Title: Staphylococcus aureus SAOUHSC_01321 Threonine synthase

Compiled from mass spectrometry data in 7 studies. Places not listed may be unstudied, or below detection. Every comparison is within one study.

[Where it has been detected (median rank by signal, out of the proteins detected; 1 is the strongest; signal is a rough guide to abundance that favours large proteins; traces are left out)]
cultured cells [#730 of 1500 (6 studies, 160 to 880)]

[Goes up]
A549 cell infection environment vs TSB medium, in ciprofloxacin-resistant Staphylococcus aureus (strain NCTC 8325 background): 2.8× (n=3)
A549 cell infection environment vs TSB medium, in ciprofloxacin-sensitive Staphylococcus aureus (strain NCTC 8325 background): 2.1× (n=3)

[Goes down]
ciprofloxacin-resistant vs ciprofloxacin-sensitive strain, both in TSB medium, in ciprofloxacin-resistant Staphylococcus aureus (strain NCTC 8325 background) vs ciprofloxacin-sensitive Staphylococcus aureus (strain NCTC 8325 background): 3.5× (n=3)
monensin-resistant mutant 1 vs susceptible parent strain, in Staphylococcus aureus USA300 JE2 strains grown in Mueller-Hinton broth: 1.9× (n=2)
monensin-resistant mutant 2 vs susceptible parent strain, in Staphylococcus aureus USA300 JE2 strains grown in Mueller-Hinton broth: 3.1× (n=2)
monensin-resistant mutant 3 vs susceptible parent strain, in Staphylococcus aureus USA300 JE2 strains grown in Mueller-Hinton broth: 2.3× (n=2)
monensin-resistant mutant 4 vs susceptible parent strain, in Staphylococcus aureus USA300 JE2 strains grown in Mueller-Hinton broth: 2.4× (n=2)
0.39 µM I16 vs DMSO, exponential phase, in Staphylococcus aureus NCTC 8325 cultures in exponential growth phase: 1.9× (n=3)
3.13 µM I16 vs DMSO, exponential phase, in Staphylococcus aureus NCTC 8325 cultures in exponential growth phase: 1.7× (n=3)
3.13 µM I16 vs DMSO, stationary phase, in Staphylococcus aureus NCTC 8325 cultures in stationary growth phase: 2.2× (n=3)

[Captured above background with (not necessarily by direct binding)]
ABP2 probe (5 uM) vs DMSO, in activity-based probe pull-downs from Staphylococcus aureus cells: 2.1× (n=3)